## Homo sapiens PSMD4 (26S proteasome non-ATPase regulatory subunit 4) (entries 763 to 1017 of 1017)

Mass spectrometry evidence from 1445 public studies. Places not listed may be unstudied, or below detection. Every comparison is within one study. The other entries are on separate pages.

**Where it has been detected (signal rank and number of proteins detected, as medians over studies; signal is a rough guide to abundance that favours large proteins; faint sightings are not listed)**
* mesangial cells; no. 2300 of 6800 (1 study)
* monocyte-derived mature dendritic cells (Homo sapiens with Human alphaherpesvirus 2); no. 1700 of 3900 (1 study)
* kidney tubules; no. 1900 of 5000 (1 study)
* adrenal medulla; no. 1400 of 2400 (1 study)
* pancreatic islets; no. 1900 of 4700 (3 studies, 1100 to 2700)
* cancer cell lines; no. 2300 of 6900 (2 studies, 1800 to 2800)
* lymph node; no. 1200 of 2000 (1 study)
* VM-Cub-1 cells; no. 1400 of 2400 (1 study)
* brainstem; no. 1800 of 4000 (1 study)
* epithelium overlying fibroblastic foci; no. 1400 of 2500 (1 study)
* right atrial appendage; no. 1800 of 3900 (1 study)
* intestine; no. 1400 of 2400 (2 studies, 980 to 1800)
* skin-derived mast cells; no. 1800 of 4100 (1 study)
* AML blasts; no. 2200 of 5800 (2 studies, 1400 to 2900)
* perirhinal cortex; no. 2000 of 4900 (1 study)
* mature monocyte-derived dendritic cells (Homo sapiens with human herpesvirus 2); no. 1800 of 3800 (1 study)
* meninges; no. 1400 of 2400 (1 study)
* 1411H cells; no. 1300 of 2100 (1 study)
* Purkinje cells; no. 1700 of 3400 (1 study)
* substantia nigra; no. 2100 of 5000 (2 studies, 1600 to 2600)
* pancreatic stroma; no. 2100 of 5300 (1 study)
* dorsolateral prefrontal cortex; no. 1600 of 2800 (1 study)
* craniopharyngioma; no. 1800 of 3600 (1 study)
* olfactory bulb; no. 1600 of 3000 (2 studies)
* white matter; no. 1800 of 3600 (3 studies, 1700 to 1900)
* cerebellum; no. 1800 of 3700 (4 studies, 1300 to 2200)
* spleen; no. 1700 of 3200 (1 study)
* OCI cells; no. 1600 of 2900 (1 study)
* amniotic fluid cells; no. 1600 of 2700 (1 study)
* visceral adipose tissue; no. 1500 of 2400 (2 studies, 1300 to 1700)
* myocardium; no. 1700 of 2800 (1 study)
* small airway; no. 1600 of 2600 (1 study)
* NUGC-4 cells; no. 1500 of 2300 (1 study)
* temporal artery; no. 2000 of 4200 (1 study)
* cardiac microtissue; no. 1800 of 3300 (1 study)
* glomerulus; no. 1700 of 2900 (2 studies, 1300 to 2200)
* colorectal adenoma; no. 2300 of 5200 (2 studies, 2000 to 2600)
* adipose tissue mast cells; no. 1800 of 3000 (1 study)
* ACH-3P cells; no. 1700 of 2600 (1 study)
* vertebra; no. 2500 of 5700 (1 study)
* uterine fluid; no. 1600 of 2400 (1 study)
* skin mast cells; no. 1800 of 2900 (1 study)
* BJ fibroblasts; no. 1700 of 2500 (1 study)
* K029A cells; no. 2800 of 6600 (1 study)
* pelvis; no. 2500 of 5400 (1 study)
* intermediate monocytes; no. 2200 of 4100 (1 study)
* proximal tubular epithelial cells; no. 2900 of 6400 (1 study)
* 3D bone model; no. 2200 of 3300 (1 study)
* HFF cells infected with parasites (Toxoplasma gondii with Homo sapiens); no. 2400 of 4000 (1 study)
* bile duct; no. 2600 of 4600 (1 study)
* skull; no. 2900 of 5100 (1 study)
* CHME3 cells; no. 2500 of 3800 (1 study)
* SaOS-2 cells; no. 3700 of 7000 (1 study)
* pelvis bone marrow; no. 3600 of 5500 (1 study)
* A549 cells (Homo sapiens with Simian adenovirus Y25 with Severe acute respiratory syndrome coronavirus 2); no. 4200 of 6400 (1 study)
* organotypic epidermis; no. 4600 of 6700 (1 study)

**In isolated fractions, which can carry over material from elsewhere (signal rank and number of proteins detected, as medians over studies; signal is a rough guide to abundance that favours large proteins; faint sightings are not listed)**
* T-47D cells, extracellular vesicles; no. 81 of 690 (1 study)
* HEK293F cells, cytosol; no. 270 of 2900 (1 study)
* OE21 cells, culture medium; no. 180 of 1200 (1 study)
* MDA-MB-231 cells, cytosol; no. 350 of 4200 (1 study)
* MDA-MB-231 cells, membranes; no. 380 of 4300 (1 study)
* HEK293F cells, cytoplasm; no. 460 of 5700 (1 study)
* red blood cells, membranes; no. 180 of 770 (2 studies, 100 to 260)
* BLaER1 cells, chromatin; no. 470 of 4800 (1 study)
* iPSC-derived astrocytes, culture medium; no. 420 of 3100 (1 study)
* BEAS-2B cells, cytoplasm; no. 470 of 3800 (1 study)
* IMR-90 cells, soluble fraction; no. 680 of 7100 (1 study)
* cancer-associated myofibroblasts, culture medium; no. 260 of 1000 (1 study)
* fibroblasts, cytosol; no. 660 of 6100 (1 study)
* HCT116 cells, cytoplasm; no. 490 of 3200 (1 study)
* MDA-MB-231 cells, nucleus; no. 590 of 4600 (1 study)
* engineered vascular tissue, soluble extract; no. 790 of 8100 (1 study)
* fibroblasts, cytosol (Homo sapiens with Murine respirovirus); no. 680 of 5900 (1 study)
* brain microvascular endothelial cells, extracellular vesicles; no. 480 of 2900 (1 study)
* kidney organoids, cellular fraction; no. 590 of 4100 (1 study)
* HIPEC cells, extracellular vesicles (Homo sapiens with Human betaherpesvirus 5); no. 450 of 2300 (1 study)
* HCT116 cells, nucleus; no. 560 of 3500 (3 studies, 440 to 860)
* breast cancer cell lines, culture medium; no. 360 of 1500 (1 study)
* IMR-90 cells, insoluble fraction; no. 820 of 7300 (1 study)
* HEK293 cells, polysome fractions 9-10; no. 530 of 2900 (1 study)
* engineered vascular tissue, ECM-enriched extract (guanidine); no. 900 of 7800 (1 study)
* MIA PaCa-2 cells, membranes; no. 490 of 2300 (1 study)
* HIPEC cells, extracellular vesicles; no. 480 of 2200 (1 study)
* NGP cells, plasma membrane; no. 780 of 5500 (1 study)
* KE-37 cells, centrosomes; no. 600 of 3000 (1 study)
* 16HBE14o- cells, microvesicles; no. 670 of 3800 (1 study)
* SH-SY5Y cells, extracellular neuromelanin-like granules; no. 490 of 1900 (1 study)
* SU-DHL-5 cells, chromatin; no. 660 of 3400 (1 study)
* HEK293T cells, microsomes; no. 910 of 6400 (1 study)
* HEK293F cells, nucleus; no. 820 of 5100 (1 study)
* U937 cells, culture medium; no. 540 of 2100 (1 study)
* fetal cortex cerebroids, soluble ECM fraction; no. 630 of 2800 (1 study)
* pancreatic cancer cell lines, culture medium; no. 790 of 4100 (1 study)
* HEK293 cells, cytosol; no. 730 of 3500 (1 study)
* colorectal cancer cell lines, culture medium; no. 790 of 4100 (1 study)
* naive pluripotent stem cells, chromatin; no. 930 of 5600 (1 study)
* iPSC-derived motor neurons, synaptosomes; no. 720 of 3300 (1 study)
* MIA PaCa-2 cells, culture medium; no. 630 of 2500 (1 study)
* PC-3 cells, membranes; no. 880 of 4600 (1 study)
* foreskin fibroblasts, nucleus; no. 880 of 4500 (1 study)
* fetal cortex cerebroids, cellular CHAPS-soluble fraction; no. 690 of 2700 (1 study)
* MDA-MB-231 cells, culture medium; no. 720 of 3000 (1 study)
* lung cancer cell lines, culture medium; no. 860 of 4100 (1 study)
* MEG-01 cells, secretome; no. 650 of 2300 (1 study)
* HBEC34-KT cells, culture medium; no. 960 of 5000 (1 study)
* iPSC-derived astrocytes, extracellular vesicles (Homo sapiens with JC polyomavirus); no. 820 of 3600 (1 study)
* umbilical vein endothelial cells, mitochondria (Homo sapiens with Acinetobacter baumannii); no. 700 of 2600 (1 study)
* kidney organoids, extracellular matrix; no. 830 of 3500 (1 study)
* virions (Zaire ebolavirus with Homo sapiens); no. 810 of 3300 (1 study)
* HEK293 cells, culture medium; no. 730 of 2500 (1 study)
* cancer-associated fibroblasts, culture medium; no. 960 of 4100 (1 study)
* 16HBE14o- cells, microvesicles (Homo sapiens with Mycobacteroides abscessus); no. 1000 of 4500 (1 study)
* KG-1a cells, SMA-resistant membranes; no. 780 of 2700 (1 study)
* Huh7 cells, cytoplasm; no. 1200 of 5700 (1 study)
* HEK293 cells, soluble fraction; no. 1000 of 4300 (1 study)
* iPSC-derived astrocytes, extracellular vesicles; no. 940 of 3600 (1 study)
* LNCaP cells, extracellular vesicles; no. 970 of 3800 (1 study)
* PC-3 cells, extracellular vesicles; no. 950 of 3600 (1 study)
* Jurkat cells, extracellular vesicles; no. 1100 of 4600 (1 study)
* HUVEC, culture medium; no. 920 of 3100 (1 study)
* vascular smooth muscle cells, extracellular vesicles; no. 1000 of 3900 (1 study)
* spinal cord, synaptoneurosomes; no. 1300 of 5500 (1 study)
* HEK293 cells, nucleoplasm; no. 1100 of 4000 (1 study)
* neuroblastoma xenograft, plasma membrane; no. 1100 of 4300 (1 study)
* LAPC-4 cells, extracellular vesicles; no. 1400 of 5600 (1 study)
* SW480 cells, culture medium; no. 1300 of 5100 (1 study)
* iPSC-derived cardiac fibroblast matrix, decellularized extracellular matrix; no. 1400 of 5700 (1 study)
* LS1034 cells, culture medium; no. 1500 of 5700 (1 study)
* foreskin fibroblasts, cytoplasm; no. 1600 of 5900 (1 study)
* K562 cells, NP-40-soluble fraction; no. 1500 of 5400 (1 study)
* fibroblasts, nucleus; no. 1900 of 6600 (1 study)
* fibroblasts, nucleus (Homo sapiens with Murine respirovirus); no. 1900 of 6600 (1 study)

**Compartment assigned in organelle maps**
* proteasome; U2OS cells, HEK293 cells, iPSC-CMs, CFBE41o- cells, A549 cells

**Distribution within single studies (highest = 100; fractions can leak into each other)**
* haematopoietic and lymphoid cancer cell lines 100, autonomic ganglia cancer cell lines 78, endometrium cancer cell lines 63, lung cancer cell lines 62, down to biliary tract cancer cell lines 38
* hepatic stellate cells 100, liver sinusoidal endothelial cells 93, hepatocytes 31, Kupffer cells 26
* OCI-AML5 cells 100, HEL92.1.7 cells 94, THP-1 cells 93, OCI-AML2 cells 90, down to ME-1 cells 44
* fractions of trophectoderm stem cells: whole 100, extracellular vesicles 40
* PANC-1 cells 100, SW1990 cells 44, AsPC-1 cells 33, MIA PaCa-2 cells 25, down to Panc 10.05 cells 12
* GIN31 cells 100, GIN8 cells 72, astrocytes 43, GIN28 cells 41
* bone marrow reticulocytes 100, reticulocytes 72, red blood cells 41
* fractions of neural stem cells: cytosol 100, whole 95, nucleus 45
* fractions of HEK293T cells: microsomes 100, whole 67, REEP5-positive ER membrane vesicles 51
* fractions of HEK293T cells: microsomes 100, whole 66, SEC61b-positive ER membrane vesicles 50
* fractions of aorta: anion exchange early peak 100, whole extract 14, anion exchange late peak 8

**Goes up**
* 24 h after induction vs uninduced, both DMSO vehicle [chromatin fraction of human BLaER1 cells]: 1.9x (n=3)
* SARS-CoV-2 infection (24 h) vs mock [human Calu-3 cells]: 1.4x (n=3)
* heat shock vs control [crude chromatin fraction of human HEK293 cells]: 3.6x (n=3)
* heat shock followed by recovery vs control [crude chromatin fraction of human HEK293 cells]: 3x (n=3)
* day 7 vs day 0 of differentiation [human imBMEP-A immortalized bone marrow erythroid progenitor cells]: 2.1x (n=8)
* Crohn's disease vs healthy control [intestinal biopsies (ileum or colon) from newly diagnosed, treatment-naive patients and healthy controls]: 1.6x (n=67)
* iPSC-derived endothelial cells (day 21) vs undifferentiated iPSCs [human iPSC-derived endothelial cells vs human induced pluripotent stem cells]: 1.7x (n=3)
* hepatocellular carcinoma vs intrahepatic cholangiocarcinoma on normal liver [fresh-frozen tumour tissue from patients with liver or bile duct cancers]: 2x (n=6)
* lymphocyte-rich hepatocellular carcinoma vs adjacent normal tissue [formalin-fixed paraffin-embedded liver tissue from patients with hepatocellular carcinoma]: 2.2x (n=13)
* M1 macrophages vs monocytes [monocyte-derived myeloid cells from healthy human blood donors vs monocytes from healthy human blood donors]: 1.8x (n=3)
* COX4I1 sgRNA vs control sgRNA [mitochondria isolated from human MOLM-13 Cas9-expressing leukemia cells]: 1.3x (n=3)
* day 10 vs day 1 of differentiation, with IGF1 [primary human myotubes differentiated in culture from skeletal muscle myoblasts in serum-free medium]: 1.6x (n=4)
* MEK inhibitor (72 h) vs DMSO [human high-grade serous ovarian cancer cells]: 1.7x (n=3)
* olaparib vs DMSO, both ARH3 knockout with 90 min H2O2 [chromatin fraction of human U2OS ARH3 knockout cells]: 1.6x (n=4)

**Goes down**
* ITM2B knockdown vs control [migrasomes purified from human 786-O renal carcinoma cells]: 1.6x (n=3)
* ARDS vs healthy control [sorted CD14++CD16- classical blood monocytes of adults]: 3x (n=4)
* adipogenic differentiation (14 days) vs undifferentiated [human bone marrow-derived mesenchymal stromal cells expanded in culture]: 2x (n=5)
* day 25 vs day 0 of differentiation [human cerebral organoids derived from stem cells]: 1.4x (n=4)
* Barrett's esophagus vs normal esophagus [esophageal biopsies from humans]: 2.1x (n=5)
* day 12 of hepatogenic differentiation vs day 0 undifferentiated [human induced pluripotent stem cells undergoing hepatogenic differentiation]: 1.7x (n=4)
* day 12 of HC3X differentiation vs day 0 undifferentiated [human induced pluripotent stem cells undergoing hepatogenic differentiation]: 1.8x (n=4)
* day 20 of HC3X differentiation vs day 0 undifferentiated [human induced pluripotent stem cells undergoing hepatogenic differentiation]: 1.5x (n=4)
* narciclasine (24 h) vs DMSO [human HMC3 microglial cells]: 2x (n=3)
* Torin2 (24 h) vs DMSO [human HMC3 microglial cells]: 1.5x (n=3)
* 50 µM mitragynine (24 h) vs DMSO vehicle [human HT-29 colorectal adenocarcinoma cells]: 1.5x (n=5)
* Ngn2-induced neurons (18 days) vs hiPSCs [human hiPSC-derived Ngn2-induced neurons vs human hiPSCs]: 2.7x (n=2)
* day 60 vs day 5 of maturation, cTnC D65A mutant [human iPSC-derived cardiomyocytes]: 2.1x (n=3)
* day 9 of differentiation vs day 0 iPSCs [human Ff-I01 iPSCs differentiated into hepatocyte-like cells in 2D culture]: 1.4x (n=3)
* day 11 of differentiation vs day 0 iPSCs [human Ff-I01 iPSCs differentiated into hepatocyte-like cells in 2D culture]: 1.4x (n=3)
* day 13 of differentiation vs day 0 iPSCs [human Ff-I01 iPSCs differentiated into hepatocyte-like cells in 2D culture]: 1.6x (n=3)
* day 17 of differentiation vs day 0 iPSCs [human Ff-I01 iPSCs differentiated into hepatocyte-like cells in 2D culture]: 1.9x (n=2)
* day 21 of differentiation vs day 0 iPSCs [human Ff-I01 iPSCs differentiated into hepatocyte-like cells in 2D culture]: 1.4x (n=3)
* 100 nM CG-428 (2 h) vs DMSO [human KM-12 colorectal cancer cells]: 1.7x (n=3)
* differentiation day 3 (72 h) vs proliferating myoblasts (day -1) [immortalized human KM155C25 skeletal muscle satellite cells]: 1.4x (n=3)
* differentiation day 4 (96 h) vs proliferating myoblasts (day -1) [immortalized human KM155C25 skeletal muscle satellite cells]: 1.6x (n=3)
* day 18 vs day 0 of neuronal induction, 3D culture [human ReNcell neural stem cells differentiated into neurons]: 1.5x (n=2)
* 2 days after wounding vs 1 day after wounding [full-thickness skin biopsies from leg wounds of healthy older adults]: 1.4x (n=14)
* PIK3R2 siRNA vs nonspecific siRNA [human SKOV3 ovarian cancer cells]: 1.8x (n=3)

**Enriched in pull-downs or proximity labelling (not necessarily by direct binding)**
* 3xFLAG-AMBRA1 pull-down vs 3xFLAG alone [anti-FLAG pull-downs from human CHLA-266 atypical teratoid rhabdoid tumor cells]: 2.3x (n=5)
* IL-12alpha co-IP vs empty vector, both UV-irradiated [co-immunoprecipitates from transfected human cells]: 3.4x (n=3)
* IL-23alpha co-IP vs empty vector, both UV-irradiated [co-immunoprecipitates from transfected human cells]: 3.6x (n=3)
* APEX-KCNK3 pull-down vs YFP or empty-vector control [streptavidin pull-downs of biotinylated proteins from human cells expressing APEX constructs]: quantified only in APEX-KCNK3 (n=3)
* BioID2-CRBN pull-down vs control [streptavidin pull-downs of biotinylated proteins from cultured human epithelial cells expressing BioID2 constructs]: 5.9x (n=5)
* NDUFA9 pull-down vs mitochondrial-targeted control, empty vector, DMSO [streptavidin pull-downs of mitochondrial fractions from human cultured cells expressing TurboID (BF) fusions]: 2.1x (n=3)
* TXNDC15-GFP pull-down vs control IP [GFP pull-downs from human cultured epithelial cells]: 20x (n=2)
* METTL3-BirA* (C-terminal) pull-down vs BirA* alone [streptavidin BioID pull-downs from human HEK293 T-REx Flp-In cells]: 2.4x (n=4)
* METTL3-BirA* (C-terminal) pull-down vs NLS-BirA* [streptavidin BioID pull-downs from human HEK293 T-REx Flp-In cells]: 4.2x (n=4)
* RBM42-APEX2 pull-down vs parental control without APEX2, both etoposide-treated [streptavidin pull-downs of biotinylated nuclear proteins from human HCT116 cells]: quantified only in RBM42-APEX2 etoposide (n=3)
* PSMB4-tagged pull-down vs untagged wild-type control, not crosslinked [streptavidin pull-downs from human HCT116 cells]: 150x (n=3)
* RPN11-tag pull-down vs untagged wild-type control, both crosslinked [streptavidin pull-downs from human HCT116 cells]: 350x (n=2)
* RPN11-biotin pull-down vs untagged wild-type control, not crosslinked [streptavidin pull-downs from human HCT116 cells]: 1300x (n=2)
* RPN1-biotin pull-down vs untagged wild-type control, not cross-linked [streptavidin pull-downs from human HCT116 cells]: 1300x (n=2)
* biotin-tagged PSMB4 pull-down vs untagged wild-type control, both crosslinked [streptavidin pull-downs from in situ SDA-photo-crosslinked human HCT116 cells]: 77x (n=3)
* Kir2.1 Δ314-315 mutant BioID vs transmembrane control BioID [BirA*-FLAG bait BioID streptavidin pull-downs from human Flp-In T-REx 293 cells]: 5.2x (n=3)
* wild-type iRhom2-3xHA pull-down vs GFP control [anti-HA immunoprecipitates from human HEK293 cells stably expressing GFP or HA-tagged mouse iRhom2]: 3.1x (n=3)
* ubiquitin bait vs empty beads [affinity enrichments from human HEK293 cell extracts]: 30x (n=3)
* pS65-ubiquitin bait vs empty beads [affinity enrichments from human HEK293 cell extracts]: 6.4x (n=3)
* non-hydrolyzable pS65-ubiquitin bait vs empty beads [affinity enrichments from human HEK293 cell extracts]: 8.4x (n=3)
* PSMA4-miniTurbo pull-down vs miniTurbo-only control pull-down, both untreated [streptavidin pull-downs of biotinylated proteins from human HEK293 (Flp-In T-REx) cells expressing PSMA4-miniTurbo vs streptavidin pull-downs of biotinylated proteins from human HEK293 (Flp-In T-REx) cells expressing miniTurbo alone]: 4.2x (n=4)
* FLAG-POLR3B R103H pull-down vs empty FLAG vector, both with riluzole [anti-FLAG pull-downs from human HEK293 cells transfected with FLAG-tagged constructs]: quantified only in R103H riluzole (n=3)
* BioID2-RPA3 pull-down vs parental cells without bait, untreated [streptavidin pull-downs of biotinylated proteins from human HEK293 Flp-In T-REx cells]: quantified only in RPA3 untreated (n=3)
* SLC12A6 pull-down vs GFP-SH control pull-down [Strep-Tactin pull-downs from human HEK293 cells with doxycycline-induced tagged protein expression]: 5.2x (n=2)
* hydroxylamine-treated (S-palmitoylated protein enrichment) vs no hydroxylamine control [acyl-biotin exchange streptavidin pull-downs from human HEK293 cells]: 25x (n=4)
* anti-CCT3 IP vs mock IgG IP, nuclear fraction [pull-downs from the nuclear fraction of DSP-crosslinked human HEK293-F cells]: quantified only in nucleus CCT3 (n=4)
* mature ISG15 bait vs eDHFR bait, both with interferon-α for 24 h [anti-FLAG Virotrap particle pull-downs from human HEK293T cells]: 3.2x (n=4)
* non-conjugatable ISG15 bait vs eDHFR bait, both with interferon-α for 24 h [anti-FLAG Virotrap particle pull-downs from human HEK293T cells]: 2.6x (n=4)
* ISG15 precursor bait vs eDHFR bait, both with interferon-α for 24 h [anti-FLAG Virotrap particle pull-downs from human HEK293T cells]: 2.3x (n=4)
* ubiquitin pull-down vs empty beads [Strep-Tactin pull-downs from human HEK293T cell lysate]: 8.6x (n=3)
* Strep-tagged ubiquitin pull-down vs empty beads [Strep-Tactin pull-downs from human HEK293T whole cell extract]: 27x (n=3)
* GFP-TRIB3 pull-down vs GFP alone [anti-GFP pull-downs from human HEK293T cells transiently expressing GFP-fusion proteins]: 8.1x (n=3)
* GFP-TRIB3 N-terminal deletion pull-down vs GFP alone [anti-GFP pull-downs from human HEK293T cells transiently expressing GFP-fusion proteins]: 12x (n=3)
* GFP-TRIB3 C-terminal deletion pull-down vs GFP alone [anti-GFP pull-downs from human HEK293T cells transiently expressing GFP-fusion proteins]: 9.1x (n=3)
* GFP-TRIB2 pull-down vs GFP alone [anti-GFP pull-downs from human HEK293T cells transiently expressing GFP-fusion proteins]: 17x (n=3)
* ZFAND1 N-terminal proteoform pull-down vs eDHFR control [Virotrap particle anti-FLAG pull-downs from human HEK293T cells]: quantified only in ZFAND1 proteoform (n=3)
* E6AP-Ub conjugate pull-down vs ubiquitin bait pull-down [Strep-Tactin XT pull-downs from human HEK293T cell lysate]: 15x (n=3)
* BBS4-GFP pull-down vs GFP alone [anti-GFP pull-downs from human HEK293T cells transfected with GFP constructs]: quantified only in BBS4 bait (n=4)
* BBS6-GFP pull-down vs GFP alone [anti-GFP pull-downs from human HEK293T cells transfected with GFP constructs]: quantified only in BBS6 bait (n=4)
* HBc-HA pull-down vs empty vector control pull-down [anti-HA pull-downs from human HepG2-NTCP cells transfected with empty vector or HA-tagged hepatitis B virus core protein]: 29x (n=3)
* BirA-alpha-catenin pull-down vs BirA empty vector [streptavidin pull-downs from human HLF hepatocellular carcinoma cells expressing doxycycline-induced BirA-tagged proteins]: 2.5x (n=3)
* V5-CT45 pull-down vs V5 alone [anti-V5 pull-downs from human OVCAR5 ovarian cancer cells]: 2.9x (n=3)
* ubiquitin bait vs empty beads [affinity enrichments from human SH-SY5Y cell extracts]: 17x (n=3)
* non-hydrolyzable pS65-ubiquitin bait vs empty beads [affinity enrichments from human SH-SY5Y cell extracts]: 2.6x (n=3)

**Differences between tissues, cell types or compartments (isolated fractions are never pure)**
* anion exchange early peak vs protein extract [guanidine-HCl extracts of thoracic aortic aneurysm tissue from patients]: 7.1x higher (n=3)
* anion exchange late peak vs early peak [guanidine-HCl extracts of thoracic aortic aneurysm tissue from patients]: 11x lower (n=3)
* nucleus vs cytosol, resting cells [Homo sapiens CD4+ T cells]: 6.6x lower (n=3)
* membrane/organelle fraction vs cytosol, resting cells [Homo sapiens CD4+ T cells]: 2.1x lower (n=3)
* fibroblastic foci vs IPF alveoli [laser-capture microdissected formalin-fixed lung tissue from humans]: 2.3x higher (n=12)
* nuclear vs cytoplasmic fraction, mock-infected [Homo sapiens foreskin fibroblasts]: 2.4x higher (n=3)
* nuclear fraction vs cytoplasmic fraction [Homo sapiens HEK293F cells]: 1.6x lower (n=4)
* microsomes vs cell lysate [human HEK293T cells expressing cleavable epitope-tagged REEP5]: 1.5x higher (n=3)
* microsomes vs cell lysate [human HEK293T cells expressing cleavable epitope-tagged SEC61b]: 1.4x higher (n=3)
* hepatic stellate cells vs hepatocytes [Homo sapiens]: 3.4x higher (n=3)
* HLE cells vs PH5CH hepatocytes [Homo sapiens]: 1.5x higher (n=3)
* HT-29 cells vs iPSCs [Homo sapiens]: 1.4x lower (n=3)
* liver sinusoidal endothelial cells vs hepatocytes [Homo sapiens]: 2.8x higher (n=3)
* nucleus vs whole cell input [human neural stem cells]: 2.2x lower (n=4)
* nucleus vs cytosol [human neural stem cells]: 2.3x lower (n=4)
* RKO cells vs iPSCs [Homo sapiens]: 1.4x lower (n=3)
* small membrane-bound remnants vs cell lysate [human SW480 colorectal cancer cells]: quantified only in SW480 lysate (n=3)
* extracellular vesicles vs whole cell lysate [Homo sapiens trophectoderm stem cells]: 2.2x lower (n=6)

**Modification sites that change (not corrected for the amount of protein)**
* K365 acetylation (P55036): HDAC3 knockout with catalytically inactive HDAC3 vs wild type [human HAP1 cells]: 1.3x higher (n=3)
* K365 ubiquitylation (GlyGly on lysine) (P55036): atrial fibrillation vs sinus rhythm [left atrial appendage tissue of patients undergoing cardiac valve surgery]: 1.6x lower (n=3)
* S242 phosphorylation (P55036): DYRK1A(WT)-SFB overexpression vs parental [human RPE-1 retinal pigment epithelial cells]: 5.6x higher (n=4)
* S242 phosphorylation (P55036): kinase-dead DYRK1A(K188R)-SFB vs wild-type DYRK1A-SFB overexpression [human RPE-1 retinal pigment epithelial cells]: 6.5x lower (n=4)
* S256 phosphorylation (P55036): cisplatin for 24 h vs untreated, V5-CT45 cells [human OVCAR5 ovarian cancer cells]: 1.9x lower (n=4)
* S256 phosphorylation (P55036): DYRK1B-SFB overexpression (doxycycline, 36 h) vs DYRK1B control line [human RPE1 epithelial cells]: 1.8x lower (n=2)
* S256 phosphorylation (P55036): ionizing irradiation vs untreated, urea lysis [human U2OS osteosarcoma cells]: 2.1x higher (n=3)
* S256 phosphorylation (P55036): ionizing irradiation vs untreated, RNA-Bee lysis [human U2OS osteosarcoma cells]: 2.1x higher (n=3)
* S266 phosphorylation (P55036): 10% serum (10 min) vs untreated [human cardiac myocytes (HCM) in culture]: 40x lower (n=4)
* S266 phosphorylation (P55036): okadaic acid vs untreated [human retinal pigment epithelial cells]: 3.3x higher (n=3)
* S266 phosphorylation (P55036): DYRK1B-SFB overexpression (doxycycline, 36 h) vs DYRK1B control line [human RPE1 epithelial cells]: 1.5x higher (n=2)